Title: Cerebrospinal fluid proteome of young non-transgenic mice (rows 1–274 of 548)

Cerebrospinal fluid was collected from young wild-type littermates of APPPS1 mice, a model of amyloid-beta plaque deposition, and analysed without fractionation. Cerebrospinal fluid bathes the brain and spinal cord. Its proteins come partly from blood plasma and partly from the choroid plexus and brain tissue.

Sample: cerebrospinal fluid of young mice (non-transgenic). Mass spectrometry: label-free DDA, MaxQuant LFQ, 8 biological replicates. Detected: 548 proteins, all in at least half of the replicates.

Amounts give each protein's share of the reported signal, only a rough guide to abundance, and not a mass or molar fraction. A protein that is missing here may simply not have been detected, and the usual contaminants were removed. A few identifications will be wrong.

1. Alb Albumin — 53%
2. Tf Serotransferrin — 10%
3. Ptgds Prostaglandin-H2 D-isomerase — 7.6%
4. Ttr Transthyretin — 4.6%
5. Cst3 Cystatin-C — 3.1%
6. Enpp2 Autotaxin — 2%
7. Ahsg Alpha-2-HS-glycoprotein — 1.1%
8. Sparcl1 SPARC-like protein 1 — 0.77%
9. Clu Clusterin — 0.75%
10. Hpx Hemopexin — 0.73%
11. Chgb Secretogranin-1 — 0.68%
12. Gsn Gelsolin — 0.61%
13. Nrcam Neuronal cell adhesion molecule — 0.56%
14. Apoa1 Apolipoprotein A-I — 0.54%
15. C3 Complement C3 — 0.53%
16. Serpina3k Serine protease inhibitor A3K — 0.48%
17. Gc Vitamin D-binding protein — 0.44%
18. Pcsk1n ProSAAS — 0.41%
19. Apoe Apolipoprotein E — 0.4%
20. Scg3 Secretogranin-3 — 0.39%
21. Kng1 Kininogen-1 — 0.34%
22. Plg Plasminogen — 0.31%
23. Cp Ceruloplasmin — 0.3%
24. Ces1c Carboxylesterase 1C — 0.24%
25. Aplp1 Amyloid beta precursor like protein 1 — 0.24%
26. Apod Apolipoprotein D — 0.23%
27. Cfh Complement factor H — 0.23%
28. Pzp Pregnancy zone protein — 0.22%
29. Fn1 Fibronectin — 0.21%
30. Mug1 Murinoglobulin-1 — 0.18%
31. Sod1 Superoxide dismutase [Cu-Zn] — 0.17%
32. Vtn Vitronectin — 0.16%
33. Serpina1e Alpha-1-antitrypsin 1-5 — 0.16%
34. Serpinc1 Antithrombin-III — 0.16%
35. Scg2 Secretogranin-2 — 0.16%
36. Serpina1d Alpha-1-antitrypsin 1-4 — 0.15%
37. Chga Chromogranin-A — 0.15%
38. Fgb Fibrinogen beta chain — 0.14%
39. Fga Fibrinogen alpha chain — 0.13%
40. Igfbp2 Insulin-like growth factor-binding protein 2 — 0.12%
41. P01864 Ig gamma-2A chain C region secreted form — 0.12%
42. B2m Beta-2-microglobulin — 0.12%
43. App Amyloid-beta precursor protein — 0.11%
44. Apoa4 Apolipoprotein A-IV — 0.1%
45. C4b Complement C4-B — 0.1%
46. Agt Angiotensinogen — 0.1%
47. Fgg Fibrinogen gamma chain — 0.099%
48. Ncam1 Neural cell adhesion molecule 1 — 0.098%
49. Chl1 Neural cell adhesion molecule L1-like protein — 0.097%
50. Cdh2 Cadherin-2 — 0.095%
51. Serpina1b Alpha-1-antitrypsin 1-2 — 0.091%
52. A2m Alpha-2-macroglobulin-P — 0.091%
53. Scg5 Neuroendocrine protein 7B2 — 0.088%
54. Hexb Beta-hexosaminidase subunit beta — 0.081%
55. Uba52/Rps27a/Ubb/… Ubiquitin-ribosomal protein eL40 fusion protein — 0.078%
56. Dbi Acyl-CoA-binding protein — 0.075%
57. Col1a1 Collagen alpha-1(I) chain — 0.068%
58. Cntn1 Contactin-1 — 0.068%
59. Ighg1 Ig gamma-1 chain C region secreted form — 0.065%
60. Penk Proenkephalin-A — 0.064%
61. Cfb Complement factor B — 0.064%
62. Ighg2b Immunoglobulin heavy constant gamma 2B — 0.06%
63. Hrg Histidine-rich glycoprotein — 0.058%
64. Serpinf1 Pigment epithelium-derived factor — 0.053%
65. Fetub Fetuin-B — 0.052%
66. Pkm Pyruvate kinase PKM — 0.051%
67. Apoa2 Apolipoprotein A-II — 0.05%
68. Ppia Peptidyl-prolyl cis-trans isomerase A — 0.05%
69. Got1 Aspartate aminotransferase, cytoplasmic — 0.048%
70. Serpinf2 Alpha-2-antiplasmin — 0.048%
71. Cfd Complement factor D — 0.047%
72. Apoh Beta-2-glycoprotein 1 — 0.047%
73. Ckb Creatine kinase B-type — 0.047%
74. Inhca Inhibitor of carbonic anhydrase — 0.046%
75. Igf2 Insulin-like growth factor 2 — 0.046%
76. Aplp2 Amyloid beta precursor like protein 2 — 0.045%
77. Clstn1 Calsyntenin-1 — 0.045%
78. Cpe Carboxypeptidase E — 0.045%
79. Ctsl Procathepsin L — 0.044%
80. Aldoa Fructose-bisphosphate aldolase A — 0.044%
81. Lsamp Limbic system-associated membrane protein — 0.044%
82. P03987 Ig gamma-3 chain C region — 0.043%
83. Coch Cochlin — 0.041%
84. Orm1 Alpha-1-acid glycoprotein 1 — 0.04%
85. Pam Peptidyl-glycine alpha-amidating monooxygenase — 0.04%
86. Sema7a Semaphorin-7A — 0.04%
87. Afm Afamin — 0.039%
88. Bcan Brevican core protein — 0.038%
89. Dkk3 Dickkopf-related protein 3 — 0.038%
90. Ctsb Cathepsin B — 0.038%
91. Ctss Cathepsin S — 0.037%
92. Serping1 Plasma protease C1 inhibitor — 0.035%
93. Pla2g7 Platelet-activating factor acetylhydrolase — 0.035%
94. Rbp4 Retinol-binding protein 4 — 0.033%
95. Sez6l2 Seizure 6-like protein 2 — 0.032%
96. Nucb1 Nucleobindin-1 — 0.032%
97. Spp1 Osteopontin — 0.032%
98. Igkc Immunoglobulin kappa constant — 0.03%
99. Clstn3 Calsyntenin-3 — 0.03%
100. Prnp Major prion protein — 0.029%
101. Qsox1 Sulfhydryl oxidase 1 — 0.029%
102. F2 Prothrombin — 0.029%
103. Gapdh Glyceraldehyde-3-phosphate dehydrogenase — 0.029%
104. Mb Myoglobin — 0.029%
105. Sparc SPARC — 0.028%
106. Serpina1c Alpha-1-antitrypsin 1-3 — 0.027%
107. Ptprn2 Receptor-type tyrosine-protein phosphatase N2 — 0.026%
108. Nell2 Protein kinase C-binding protein NELL2 — 0.026%
109. Ntm Neurotrimin — 0.026%
110. Crtac1 Cartilage acidic protein 1 — 0.025%
111. Pcolce Procollagen C-endopeptidase enhancer 1 — 0.025%
112. Tpi1 Triosephosphate isomerase — 0.024%
113. F5 Coagulation factor V — 0.024%
114. Igfbp6 Insulin-like growth factor-binding protein 6 — 0.024%
115. Itih2 Inter-alpha-trypsin inhibitor heavy chain H2 — 0.023%
116. Ogn Mimecan — 0.022%
117. Col1a2 Collagen alpha-2(I) chain — 0.022%
118. P06330 Ig heavy chain V region AC38 205.12 — 0.022%
119. Nptxr Neuronal pentraxin receptor — 0.021%
120. Mup2 Major urinary protein 2 — 0.021%
121. Serpina3n Serine protease inhibitor A3N — 0.02%
122. Cntn2 Contactin-2 — 0.02%
123. Ca3 Carbonic anhydrase 3 — 0.019%
124. Ctsz Cathepsin Z — 0.019%
125. Ca2 Carbonic anhydrase 2 — 0.019%
126. Eno3 Beta-enolase — 0.018%
127. Sorl1 Sortilin-related receptor — 0.018%
128. Thy1 Thy-1 membrane glycoprotein — 0.018%
129. Pltp Phospholipid transfer protein — 0.018%
130. Fbln1 Fibulin-1 — 0.017%
131. Eno1 Alpha-enolase — 0.017%
132. Ecm1 Extracellular matrix protein 1 — 0.017%
133. Sod3 Extracellular superoxide dismutase [Cu-Zn] — 0.016%
134. Cycs Cytochrome c, somatic — 0.016%
135. C8a Complement component C8 alpha chain — 0.016%
136. Ptprz1 Receptor-type tyrosine-protein phosphatase zeta — 0.016%
137. Aebp1 Adipocyte enhancer-binding protein 1 — 0.015%
138. Cfi Complement factor I — 0.015%
139. Ldhb L-lactate dehydrogenase B chain — 0.015%
140. Igfbp4 Insulin-like growth factor-binding protein 4 — 0.015%
141. Igfbp5 Insulin-like growth factor-binding protein 5 — 0.015%
142. Igfbp3 Insulin-like growth factor-binding protein 3 — 0.015%
143. Vstm2a V-set and transmembrane domain-containing protein 2A — 0.015%
144. Mdh1 Malate dehydrogenase, cytoplasmic — 0.014%
145. Fam3c Protein FAM3C — 0.014%, detected in 7 of 8
146. C9 Complement component C9 — 0.014%
147. Il1rap Interleukin-1 receptor accessory protein — 0.013%
148. F12 Coagulation factor XII — 0.013%
149. Efemp1 EGF-containing fibulin-like extracellular matrix protein 1 — 0.013%
150. Lyz2 Lysozyme C-2 — 0.013%, detected in 7 of 8
151. Gpld1 Phosphatidylinositol-glycan-specific phospholipase D — 0.013%
152. Gpr37 Prosaposin receptor GPR37 — 0.013%
153. Nptx1 Neuronal pentraxin-1 — 0.012%
154. Epdr1 Mammalian ependymin-related protein 1 — 0.012%
155. C8b Complement component C8 beta chain — 0.012%
156. Fstl1 Follistatin-related protein 1 — 0.012%
157. Itih4 Inter alpha-trypsin inhibitor, heavy chain 4 — 0.012%
158. Man1a1 Mannosyl-oligosaccharide 1,2-alpha-mannosidase IA — 0.012%
159. Timp2 Metalloproteinase inhibitor 2 — 0.012%
160. Vim Vimentin — 0.011%
161. Itih1 Inter-alpha-trypsin inhibitor heavy chain H1 — 0.011%
162. Gm2a Ganglioside GM2 activator — 0.011%
163. Clec3b Tetranectin — 0.011%
164. Man2b1 Lysosomal alpha-mannosidase — 0.011%
165. Pgk1 Phosphoglycerate kinase 1 — 0.011%
166. Mup20 Major urinary protein 20 — 0.011%
167. Psap Prosaposin — 0.011%
168. Cdh13 Cadherin-13 — 0.011%
169. Cacna2d1 Voltage-dependent calcium channel subunit alpha-2/delta-1 — 0.01%
170. Rnase4 Ribonuclease 4 — 0.01%
171. Pik3ip1 Phosphoinositide-3-kinase-interacting protein 1 — 0.0098%
172. Azgp1 Zinc-alpha-2-glycoprotein — 0.0098%
173. Ighm Immunoglobulin heavy constant mu — 0.0096%
174. Pebp1 Phosphatidylethanolamine-binding protein 1 — 0.0096%
175. Chi3l1 Chitinase-3-like protein 1 — 0.0096%
176. Nrxn3 Neurexin-3 — 0.0096%
177. C1qb Complement C1q subcomponent subunit B — 0.0093%
178. Itih3 Inter-alpha-trypsin inhibitor heavy chain H3 — 0.0093%
179. C5 Complement C5 — 0.0092%
180. Serpind1 Heparin cofactor 2 — 0.0086%
181. Nrxn1 Neurexin-1 — 0.0084%
182. Ecrg4 Augurin — 0.0083%
183. Serpina6 Corticosteroid-binding globulin — 0.0083%
184. Pnoc Prepronociceptin — 0.0083%
185. Myoc Myocilin — 0.0081%
186. Egfr Epidermal growth factor receptor — 0.0081%
187. Pianp PILR alpha-associated neural protein — 0.0081%, detected in 7 of 8
188. Csf1r Macrophage colony-stimulating factor 1 receptor — 0.0079%
189. Ly6h Lymphocyte antigen 6H — 0.0078%
190. Reln Reelin — 0.0077%
191. Atp6ap1 V-type proton ATPase subunit S1 — 0.0076%
192. Negr1 Neuronal growth regulator 1 — 0.0075%
193. Adamts1 A disintegrin and metalloproteinase with thrombospondin motifs 1 — 0.0073%
194. Nid1 Nidogen-1 — 0.0072%
195. Ambp Protein AMBP — 0.0071%, detected in 7 of 8
196. Hcrt Hypocretin neuropeptide precursor — 0.0071%, detected in 4 of 8
197. Lamb2 Laminin subunit beta-2 — 0.007%
198. Lgals3bp Galectin-3-binding protein — 0.007%
199. Cpq Carboxypeptidase Q — 0.007%
200. Pcp4 Calmodulin regulator protein PCP4 — 0.0069%
201. Ldha L-lactate dehydrogenase A chain — 0.0069%
202. Hspa5 Endoplasmic reticulum chaperone BiP — 0.0068%
203. Mup1 Major urinary protein 1 — 0.0068%
204. Efnb3 Ephrin-B3 — 0.0068%
205. Gstp1 Glutathione S-transferase P 1 — 0.0065%
206. Prrt3 Proline-rich transmembrane protein 3 — 0.0064%
207. Selenbp1/Selenbp2 Methanethiol oxidase — 0.0063%
208. Neo1 Neogenin — 0.0063%
209. Ctsa Lysosomal protective protein — 0.0062%
210. Tcn2 Transcobalamin-2 — 0.0062%
211. Fgfr1 Fibroblast growth factor receptor 1 — 0.0061%
212. Celsr2 Cadherin EGF LAG seven-pass G-type receptor 2 — 0.0061%
213. Selenop Selenoprotein P — 0.0061%
214. Dcn Decorin — 0.006%
215. Igfbp7 Insulin-like growth factor-binding protein 7 — 0.006%
216. Itih5 Inter-alpha-trypsin inhibitor heavy chain H5 — 0.006%
217. Pglyrp1 Peptidoglycan recognition protein 1 — 0.0059%
218. Lum Lumican — 0.0059%, detected in 7 of 8
219. Gstm1 Glutathione S-transferase Mu 1 — 0.0059%
220. Mup3 Major urinary protein 3 — 0.0059%
221. Sez6l Seizure 6-like protein — 0.0058%
222. Heg1 Protein HEG homolog 1 — 0.0058%
223. C2 Complement C2 — 0.0058%
224. Ace Angiotensin-converting enzyme — 0.0057%
225. Dag1 Dystroglycan 1 — 0.0056%
226. Lifr Leukemia inhibitory factor receptor — 0.0055%, detected in 7 of 8
227. Omg Oligodendrocyte-myelin glycoprotein — 0.0055%
228. P01631 Ig kappa chain V-II region 26-10 — 0.0055%
229. Fmod Fibromodulin — 0.0054%
230. Nbl1 Neuroblastoma suppressor of tumorigenicity 1 — 0.0054%, detected in 5 of 8
231. Hspg2 Basement membrane-specific heparan sulfate proteoglycan core protein — 0.0054%
232. Cadm3 Cell adhesion molecule 3 — 0.0053%
233. Klkb1 Plasma kallikrein — 0.0053%
234. Tmsb10 Thymosin beta-10 — 0.0053%
235. Spock2 Testican-2 — 0.0052%
236. Cpn2 Carboxypeptidase N subunit 2 — 0.0051%
237. Prap1 Proline-rich acidic protein 1 — 0.0051%
238. Col3a1 Collagen alpha-1(III) chain — 0.005%
239. Acta1/Actc1/Acta2/… Actin, alpha skeletal muscle — 0.0049%
240. Pi16 Peptidase inhibitor 16 — 0.0048%
241. Epha4 Ephrin type-A receptor 4 — 0.0048%
242. Ccn3 CCN family member 3 — 0.0048%, detected in 6 of 8
243. Ncan Neurocan core protein — 0.0048%
244. Ywhaz 14-3-3 protein zeta/delta — 0.0048%, detected in 7 of 8
245. Serpina3m Serine protease inhibitor A3M — 0.0048%, detected in 7 of 8
246. C1qc Complement C1q subcomponent subunit C — 0.0047%
247. Cadm4 Cell adhesion molecule 4 — 0.0047%
248. Cfl1 Cofilin-1 — 0.0047%
249. Cpb2 Carboxypeptidase B2 — 0.0046%
250. Pgam1 Phosphoglycerate mutase 1 — 0.0046%
251. Lrp1 Prolow-density lipoprotein receptor-related protein 1 — 0.0046%
252. Mgp Matrix Gla protein — 0.0045%, detected in 6 of 8
253. Ifnar2 Interferon alpha/beta receptor 2 — 0.0044%
254. Basp1 Brain acid soluble protein 1 — 0.0044%, detected in 6 of 8
255. Sst Somatostatin — 0.0044%, detected in 5 of 8
256. Alcam CD166 antigen — 0.0043%
257. Serpini1 Neuroserpin — 0.0043%
258. Hspa8 Heat shock cognate 71 kDa protein — 0.0042%
259. Npc2 NPC intracellular cholesterol transporter 2 — 0.0042%
260. Spon1 Spondin-1 — 0.0042%, detected in 7 of 8
261. Ncam2 Neural cell adhesion molecule 2 — 0.0041%
262. Pros1 Vitamin K-dependent protein S — 0.0041%
263. Ywhae 14-3-3 protein epsilon — 0.0041%
264. Nfasc Neurofascin — 0.0041%
265. Mfge8 Lactadherin — 0.0041%
266. Npdc1 Neural proliferation differentiation and control protein 1 — 0.004%
267. Metrn Meteorin — 0.004%
268. Nppc C-type natriuretic peptide — 0.004%, detected in 5 of 8
269. Aldh1a1 Aldehyde dehydrogenase 1A1 — 0.004%
270. Apom Apolipoprotein M — 0.004%, detected in 7 of 8
271. Ctsd Cathepsin D — 0.0039%
272. Calr Calreticulin — 0.0039%, detected in 7 of 8
273. Cadm1 Cell adhesion molecule 1 — 0.0039%, detected in 7 of 8
274. Dner Delta and Notch-like epidermal growth factor-related receptor — 0.0039%, detected in 4 of 8

Albumin and serotransferrin lead the list, followed by prostaglandin-H2 D-isomerase (beta-trace), transthyretin from the choroid plexus, and cystatin-C, the classic major proteins of cerebrospinal fluid. Neuronal secretory proteins such as secretogranins, chromogranin-A and ProSAAS are also prominent.